Title: Delta-1-pyrroline-5-carboxylate synthase (5568426) in Aedes aegypti

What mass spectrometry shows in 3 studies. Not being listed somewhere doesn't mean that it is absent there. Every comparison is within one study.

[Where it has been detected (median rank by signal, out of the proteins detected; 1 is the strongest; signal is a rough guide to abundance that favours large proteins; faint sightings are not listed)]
  testis (Aedes aegypti with Wolbachia pipientis): no. 12 of 2400 (1 study)
  adult female: no. 140 of 450 (1 study)
  midgut: no. 370 of 2900 (1 study)

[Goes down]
  whole fourth-instar larvae of Aedes aegypti Rockefeller strain; 10 mM hemin for 24 h vs untreated: quantified only in Larvae control (n=3)

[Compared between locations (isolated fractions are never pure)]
  Aedes aegypti; early embryo vs testis: quantified only in testis (n=3)